# Proteins co-purifying with GFP-tagged BANF1 from African swine fever virus-infected wild boar lung (WSL) cells

BANF1 is a DNA-binding protein that tethers chromatin to the nuclear envelope through LEM-domain proteins, and it is a regulator of cytoplasmic DNA sensing. WSL cells, a wild boar lung-derived line permissive for African swine fever virus (ASFV), were transfected with GFP-BANF1 or GFP alone. After 24 h the cells were infected with ASFV for 24 h, and GFP complexes were captured on anti-GFP beads from nuclease-treated lysates. ASFV is a large DNA virus that replicates in cytoplasmic factories.

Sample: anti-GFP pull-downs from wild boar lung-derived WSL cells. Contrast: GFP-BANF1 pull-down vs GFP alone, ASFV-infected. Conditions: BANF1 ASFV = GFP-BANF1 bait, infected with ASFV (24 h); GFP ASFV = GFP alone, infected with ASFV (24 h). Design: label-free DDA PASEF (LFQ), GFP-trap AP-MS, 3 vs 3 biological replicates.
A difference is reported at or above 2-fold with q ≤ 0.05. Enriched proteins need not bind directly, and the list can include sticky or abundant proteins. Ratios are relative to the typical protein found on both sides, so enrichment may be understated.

Of 350 proteins compared, 14 were enriched.

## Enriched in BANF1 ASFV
ENSSSCG00000001137 H1.3 linker histone cluster member - HGNC:4717 (ENSSSCP00000065894): 200-fold, 3/3 agree; ENSSSCG00000033733 of 1 Hsap:high mobility group nucleosome binding domain 1 - HGNC:4984 (ENSSSCP00000067217): 28-fold, 3/3 agree; ENSSSCG00000006496 lamin A/C - VGNC Symbol VGNC:98815 (ENSSSCP00000042248): 12-fold, 3/3 agree; ENSSSCG00000014248 lamin B1 - VGNC Symbol VGNC:89760 (ENSSSCP00000015156): 8.7-fold, 3/3 agree.

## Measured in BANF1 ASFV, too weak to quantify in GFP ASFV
ENSSSCG00000000887 of 1 Hsap:thymopoietin - HGNC:11875 (ENSSSCP00000034647): 3/3 replicates; ENSSSCG00000032242 high mobility group AT-hook 1 - VGNC Symbol VGNC:103070 (ENSSSCP00000032411): 3/3 replicates; Transcription factor A, mitochondrial (TFAM) from Sus scrofa: 3/3 replicates; ENSSSCG00000000469 LEM domain containing 3 - VGNC Symbol VGNC:89679 (ENSSSCP00000067604): 3/3 replicates; ENSSSCG00000039348 H1.0 linker histone - HGNC:4714 (ENSSSCP00000058906): 3/3 replicates; CAD2068398 from African swine fever virus: 3/3 replicates; ENSSSCG00000000364 SAP domain containing ribonucleoprotein - VGNC Symbol VGNC:99729 (ENSSSCP00000047451): 3/3 replicates; ENSSSCG00000028310 down-regulator of transcription 1 - VGNC Symbol VGNC:87435 (ENSSSCP00000023332): 3/3 replicates; ENSSSCG00000034742 methyl-CpG binding protein 2 - VGNC Symbol VGNC:90101 (ENSSSCP00000061907): 3/3 replicates; ENSSSCG00000001075 DEK proto-oncogene - HGNC:2768 (ENSSSCP00000001145): 3/3 replicates.

The enriched host proteins are mostly nuclear-envelope and chromatin partners of BANF1, including thymopoietin (LAP2), LEMD3, lamins A/C and B1, linker histones H1.0 and H1.3, HMGA1, DEK and MeCP2. One viral protein, identified only by its accession, also co-purified with BANF1 in infected cells. Even with nuclease treatment, some chromatin proteins may still be bridged by DNA.